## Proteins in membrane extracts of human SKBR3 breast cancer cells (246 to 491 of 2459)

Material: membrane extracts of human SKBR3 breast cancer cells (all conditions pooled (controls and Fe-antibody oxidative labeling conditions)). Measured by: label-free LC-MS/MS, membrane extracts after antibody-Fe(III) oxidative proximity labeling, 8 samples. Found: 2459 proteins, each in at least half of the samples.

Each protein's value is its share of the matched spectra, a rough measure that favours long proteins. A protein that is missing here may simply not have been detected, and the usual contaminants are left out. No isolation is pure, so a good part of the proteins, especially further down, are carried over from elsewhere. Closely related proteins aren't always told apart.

246. SLC25A10 | 0.092%, known location: mitochondrion
247. CYB5R1 | 0.091%, known location: membrane
248. RPS15 | 0.09%, known location: cytoplasm
249. SCRIB | 0.09%, known location: cell membrane and cell junction
250. LGALS3BP | 0.09%, known location: secreted and extracellular space
251. SPTLC1 | 0.09%, known location: endoplasmic reticulum
252. COPA | 0.09%, known location: cytoplasm and Golgi
253. CKAP5 | 0.089%, known location: cytoplasm and cytoskeleton
254. SPTLC2 | 0.089%, known location: endoplasmic reticulum
255. PIGS | 0.089%, known location: endoplasmic reticulum
256. CTNND1 | 0.089%, known location: cell junction and adherens junction
257. AIFM1 | 0.089%, known location: mitochondrion and cytoplasm
258. RPS13 | 0.089%, known location: cytoplasm and nucleus
259. NUP155 | 0.088%, known location: nucleus and nuclear pore complex
260. UGGT1 | 0.088%, known location: endoplasmic reticulum
261. YBX1 | 0.088%, known location: cytoplasm and nucleus
262. RPS19 | 0.088%, known location: cytoplasm and nucleus
263. S100A14 | 0.087%, known location: cytoplasm
264. NAT10 | 0.087%, known location: nucleus and nucleolus
265. NCKAP1 | 0.087%, known location: cell membrane and cell projection
266. FTSJ3 | 0.087%, known location: nucleus and nucleolus
267. CYB5R3 | 0.087%, known location: endoplasmic reticulum and mitochondrion
268. ATP5F1C | 0.086%, known location: mitochondrion
269. CTSD | 0.086%, known location: lysosome and melanosome
270. PPIA | 0.086%, known location: cytoplasm and secreted
271. TUFM | 0.086%, known location: mitochondrion
272. BCAM | 0.086%, known location: cell membrane
273. IDH2 | 0.086%, known location: mitochondrion
274. RPL19 | 0.086%, known location: cytoplasm
275. SLC2A1 | 0.085%, known location: cell membrane and melanosome
276. CNP | 0.085%, known location: membrane and melanosome
277. ATP5F1B | 0.085%, known location: mitochondrion
278. HADHB | 0.085%, known location: mitochondrion and endoplasmic reticulum
279. TMEM165 | 0.084%, known location: Golgi
280. RPS10 | 0.084%, known location: cytoplasm and nucleus
281. RPL18 | 0.084%, known location: cytoplasm and cytosol
282. RPS17 | 0.084%, known location: cytoplasm and nucleus
283. GNB2 | 0.083%, known location: cytoplasm and perinuclear region
284. CCT2 | 0.083%, known location: cytoplasm
285. GRB7 | 0.083%, known location: cytoplasm and cell junction
286. RPS6 | 0.083%, known location: cytoplasm and nucleus
287. CCT6A | 0.083%, known location: cytoplasm
288. SLC25A12 | 0.082%, known location: mitochondrion
289. SF3B1 | 0.082%, known location: nucleus
290. ERGIC1 | 0.082%, known location: endoplasmic reticulum and Golgi
291. NCEH1 | 0.082%, known location: cell membrane and microsome
292. TMED2 | 0.082%, known location: cytoplasmic vesicle membrane and cytoplasmic vesicle
293. KPNB1 | 0.082%, known location: cytoplasm and nucleus
294. CCT7 | 0.081%, known location: cytoplasm
295. EPB41L1 | 0.08%, known location: cytoplasm and cytoskeleton
296. DNM2 | 0.08%, known location: cytoplasm and cytoskeleton
297. REEP5 | 0.08%, known location: endoplasmic reticulum and sarcoplasmic reticulum membrane
298. THEM6 | 0.08%, known location: secreted
299. ATP5PD | 0.08%, known location: mitochondrion
300. RAB7A | 0.08%, known location: cytoplasmic vesicle and phagosome membrane
301. G6PD | 0.079%, known location: cytoplasm and cytosol
302. CANT1 | 0.079%, known location: endoplasmic reticulum and Golgi
303. CYC1 | 0.079%, known location: mitochondrion
304. STOML2 | 0.079%, known location: cell membrane and mitochondrion
305. GALNT7 | 0.079%, known location: Golgi
306. EMD | 0.078%, known location: nucleus
307. NSF | 0.078%, known location: cytoplasm
308. MGST3 | 0.078%, known location: mitochondrion
309. PTPN1 | 0.078%, known location: endoplasmic reticulum
310. CCT5 | 0.078%, known location: cytoplasm and cytoskeleton
311. RPL26 | 0.078%, known location: cytoplasm
312. HSPA9 | 0.078%, known location: mitochondrion and nucleus
313. EIF2S3/EIF2S3B | 0.078%, known location: cytoplasm and cytosol
314. PRXL2A | 0.078%, known location: cytoplasm and secreted
315. DDX17 | 0.078%, known location: nucleus and nucleolus
316. SURF4 | 0.078%, known location: endoplasmic reticulum and Golgi
317. EHD1 | 0.077%, known location: recycling endosome membrane and early endosome membrane
318. RETSAT | 0.077%, known location: endoplasmic reticulum
319. ABHD12 | 0.077%, known location: endoplasmic reticulum
320. SEC23B | 0.077%, known location: cytoplasmic vesicle and copii-coated vesicle membrane
321. GTPBP4 | 0.077%, known location: nucleus and nucleolus
322. BAZ1B | 0.077%, known location: nucleus
323. SMC1A | 0.077%, known location: nucleus and chromosome
324. PDS5B | 0.076%, known location: nucleus
325. LPCAT1 | 0.076%, known location: endoplasmic reticulum and Golgi
326. DDX1 | 0.076%, known location: nucleus and cytoplasm
327. ATP13A1 | 0.076%, known location: endoplasmic reticulum
328. SEC22B | 0.075%, known location: endoplasmic reticulum and Golgi
329. RBM28 | 0.075%, known location: nucleus and nucleolus
330. INF2 | 0.075%, known location: cytoplasm and perinuclear region
331. FBL | 0.075%, known location: nucleus and nucleolus
332. RPS14 | 0.075%, known location: cytoplasm and nucleus
333. NPM1 | 0.074%, known location: nucleus and nucleolus
334. SEC31A | 0.074%, known location: cytoplasm and cytoplasmic vesicle
335. PDIA6 | 0.074%, known location: endoplasmic reticulum and cell membrane
336. SLC25A1 | 0.074%, known location: mitochondrion
337. OGDH | 0.074%, known location: mitochondrion and nucleus
338. PDCD11 | 0.074%, known location: nucleus and nucleolus
339. XRCC6 | 0.074%, known location: nucleus and chromosome
340. DDX39B | 0.074%, known location: nucleus and cytoplasm
341. SLC1A5 | 0.074%, known location: cell membrane and melanosome
342. RRP12 | 0.073%, known location: nucleus and nucleolus
343. HSP90AB1 | 0.073%, known location: cytoplasm and melanosome
344. ANXA11 | 0.073%, known location: cytoplasm and melanosome
345. PTBP1 | 0.073%, known location: nucleus
346. LLGL2 | 0.073%, known location: cytoplasm
347. RPS15A | 0.073%, known location: cytoplasm and nucleus
348. RPL32 | 0.073%, known location: cytoplasm
349. GHDC | 0.072%, known location: endoplasmic reticulum and nucleus
350. RPL27 | 0.072%, known location: cytoplasm and cytosol
351. ALYREF | 0.072%, known location: nucleus and cytoplasm
352. RPL21 | 0.072%, known location: cytoplasm and cytosol
353. TOR1AIP1 | 0.072%, known location: nucleus
354. RPL11 | 0.071%, known location: nucleus and nucleolus
355. RAB2A | 0.071%, known location: endoplasmic reticulum and melanosome
356. ATP5MG | 0.071%, known location: mitochondrion
357. RCC1 | 0.07%, known location: nucleus and chromosome
358. CAMK2G | 0.07%, known location: sarcoplasmic reticulum membrane
359. EIF4A3 | 0.07%, known location: nucleus and cytoplasm
360. FAF2 | 0.07%, known location: cytoplasm and lipid droplet
361. H1-5 | 0.07%, known location: nucleus and chromosome
362. VARS1 | 0.069%
363. SEC63 | 0.069%, known location: endoplasmic reticulum
364. HP1BP3 | 0.069%, known location: nucleus and chromosome
365. TMEM43 | 0.068%, known location: endoplasmic reticulum and nucleus
366. VPS45 | 0.068%, known location: Golgi and endosome membrane
367. RAB14 | 0.068%, known location: recycling endosome and early endosome membrane
368. DLAT | 0.068%, known location: mitochondrion
369. HNRNPR | 0.068%, known location: nucleus and microsome
370. MIA3 | 0.068%, known location: endoplasmic reticulum
371. APEX1 | 0.068%, known location: nucleus and nucleolus
372. CAT | 0.067%, known location: peroxisome
373. RPL12 | 0.067%, known location: cytoplasm
374. PDS5A | 0.067%, known location: nucleus
375. ATP1B3 | 0.067%, known location: apical cell membrane and basolateral cell membrane
376. ACADVL | 0.067%, known location: mitochondrion
377. FAM3C | 0.067%, known location: secreted and cytoplasmic vesicle
378. SEL1L | 0.067%, known location: endoplasmic reticulum
379. LRRC59 | 0.067%, known location: microsome membrane and endoplasmic reticulum
380. TOP1 | 0.066%, known location: nucleus and nucleolus
381. COX4I1 | 0.066%, known location: mitochondrion
382. LEMD2 | 0.066%, known location: nucleus and cytoplasm
383. EEF1A2 | 0.065%, known location: endoplasmic reticulum
384. SRPRB | 0.065%, known location: endoplasmic reticulum
385. RPL35 | 0.065%, known location: cytoplasm
386. CYP51A1 | 0.065%, known location: endoplasmic reticulum and microsome membrane
387. PRDX1 | 0.065%, known location: cytoplasm and melanosome
388. AP1B1 | 0.065%, known location: Golgi and cytoplasmic vesicle
389. MDH2 | 0.064%, known location: mitochondrion
390. AP2M1 | 0.064%, known location: cell membrane and membrane
391. RHOT2 | 0.064%, known location: mitochondrion
392. SLC27A4 | 0.064%, known location: endoplasmic reticulum
393. TACSTD2 | 0.064%, known location: membrane
394. SLC16A3 | 0.063%, known location: cell membrane and basolateral cell membrane
395. VPS35 | 0.063%, known location: cytoplasm and membrane
396. S100A16 | 0.063%, known location: nucleus and nucleolus
397. GLUD1 | 0.063%, known location: mitochondrion and endoplasmic reticulum
398. RPL27A | 0.063%, known location: cytoplasm
399. FARSB | 0.063%, known location: cytoplasm
400. COX5A | 0.062%, known location: mitochondrion
401. HMOX2 | 0.062%, known location: microsome membrane and endoplasmic reticulum
402. MGST1 | 0.062%, known location: endoplasmic reticulum and mitochondrion
403. RPL14 | 0.062%, known location: cytoplasm
404. MYO18A | 0.062%, known location: Golgi and cytoplasm
405. CNOT1 | 0.062%, known location: cytoplasm and p-body
406. SCAMP3 | 0.062%, known location: membrane
407. MBOAT7 | 0.061%, known location: endoplasmic reticulum
408. UQCRFS1 | 0.061%, known location: mitochondrion
409. HM13 | 0.061%, known location: endoplasmic reticulum and membrane
410. TIMM50 | 0.061%, known location: mitochondrion and nucleus
411. SMC3 | 0.061%, known location: nucleus and chromosome
412. ACSL1 | 0.06%, known location: mitochondrion and peroxisome
413. QARS1 | 0.06%, known location: cytoplasm and cytosol
414. TMX2 | 0.06%, known location: endoplasmic reticulum and mitochondrion
415. FAR2 | 0.06%, known location: peroxisome
416. NUP93 | 0.06%, known location: nucleus and nuclear pore complex
417. SLC7A5 | 0.06%, known location: apical cell membrane and cell membrane
418. NOP58 | 0.059%, known location: nucleus and nucleolus
419. MAVS | 0.059%, known location: mitochondrion and peroxisome
420. LIMA1 | 0.059%, known location: cytoplasm and cell junction
421. UFL1 | 0.059%, known location: endoplasmic reticulum and cytoplasm
422. CDK12 | 0.059%, known location: nucleus
423. TSPO | 0.059%, known location: mitochondrion
424. ELAPOR1 | 0.059%, known location: cell membrane and late endosome membrane
425. TUBG1 | 0.059%, known location: cytoplasm and cytoskeleton
426. PDCD6IP | 0.059%, known location: cytoplasm and cytosol
427. H3-3A | 0.059%, known location: nucleus and chromosome
428. TMEM214 | 0.059%, known location: endoplasmic reticulum
429. RPL23A | 0.059%, known location: cytoplasm and nucleus
430. TMED10 | 0.059%, known location: endoplasmic reticulum and Golgi
431. RAB3D | 0.059%, known location: cell membrane
432. NDUFA9 | 0.058%, known location: mitochondrion
433. MAL2 | 0.058%, known location: cell membrane and apical cell membrane
434. FAM120A | 0.058%, known location: cytoplasm and cell membrane
435. RALY | 0.058%, known location: nucleus
436. H1-4 | 0.058%, known location: nucleus and chromosome
437. DSG2 | 0.058%, known location: cell membrane and cell junction
438. TMED9 | 0.057%, known location: endoplasmic reticulum and Golgi
439. UNC13D | 0.057%, known location: cytoplasm and membrane
440. BRIX1 | 0.057%, known location: nucleus and nucleolus
441. XRN2 | 0.057%, known location: nucleus and nucleolus
442. CARMIL1 | 0.057%, known location: cytoplasm and cytoskeleton
443. CCT8 | 0.057%, known location: cytoplasm and cytoskeleton
444. RPL23 | 0.057%, known location: cytoplasm
445. RTN4 | 0.056%, known location: endoplasmic reticulum and cell membrane
446. RPL34 | 0.056%, known location: cytoplasm and cytosol
447. TRPM4 | 0.056%, known location: cell membrane and endoplasmic reticulum
448. RPL24 | 0.056%, known location: cytoplasm
449. DHX15 | 0.056%, known location: nucleus and nucleolus
450. ACTR2 | 0.056%, known location: cytoplasm and cytoskeleton
451. EPCAM | 0.056%, known location: lateral cell membrane and cell junction
452. ELOVL1 | 0.056%, known location: endoplasmic reticulum
453. SLC25A24 | 0.056%, known location: mitochondrion
454. SMARCA4 | 0.055%, known location: nucleus
455. RANBP2 | 0.055%, known location: nucleus and nuclear pore complex
456. NOP2 | 0.055%, known location: nucleus and nucleolus
457. MT-CO1 | 0.055%, known location: mitochondrion
458. KDELR2 | 0.055%, known location: endoplasmic reticulum and Golgi
459. RPL30 | 0.055%, known location: cytoplasm
460. SQOR | 0.055%, known location: mitochondrion
461. NOL6 | 0.055%, known location: nucleus and nucleolus
462. LARP1 | 0.055%, known location: cytoplasm and cytoplasmic granule
463. SRP68 | 0.055%, known location: cytoplasm and nucleus
464. ECH1 | 0.055%, known location: mitochondrion and peroxisome
465. SLC39A7 | 0.055%, known location: endoplasmic reticulum and Golgi
466. DHRS7 | 0.055%, known location: endoplasmic reticulum
467. RAB10 | 0.054%, known location: cytoplasmic vesicle membrane and Golgi
468. ACOX1 | 0.054%, known location: peroxisome
469. GNAI3 | 0.054%, known location: cytoplasm and cell membrane
470. RAC1 | 0.053%, known location: cell membrane and melanosome
471. DHX30 | 0.053%, known location: cytoplasm and mitochondrion
472. RTCB | 0.053%, known location: nucleus and cytoplasm
473. GOSR1 | 0.053%, known location: Golgi
474. P4HA1 | 0.053%, known location: endoplasmic reticulum
475. EPS8L2 | 0.053%, known location: cytoplasm and cell projection
476. CSE1L | 0.053%, known location: cytoplasm and nucleus
477. IARS1 | 0.053%, known location: cytoplasm and cytosol
478. CAD | 0.053%, known location: cytoplasm and nucleus
479. COX5B | 0.052%, known location: mitochondrion
480. TM9SF3 | 0.052%, known location: membrane
481. NDUFS1 | 0.052%, known location: mitochondrion
482. ARPC2 | 0.052%, known location: cytoplasm and cytoskeleton
483. COPB1 | 0.052%, known location: cytoplasm and Golgi
484. ARHGEF2 | 0.052%, known location: cytoplasm and cytoskeleton
485. MT-CO2 | 0.052%, known location: mitochondrion
486. NOMO3/NOMO2 | 0.051%, known location: endoplasmic reticulum
487. SCP2 | 0.051%, known location: peroxisome and cytoplasm
488. PIGT | 0.051%, known location: endoplasmic reticulum
489. SMARCC2 | 0.051%, known location: nucleus
490. ASS1 | 0.051%, known location: cytoplasm and cytosol
491. TMEM65 | 0.051%, known location: cell membrane and mitochondrion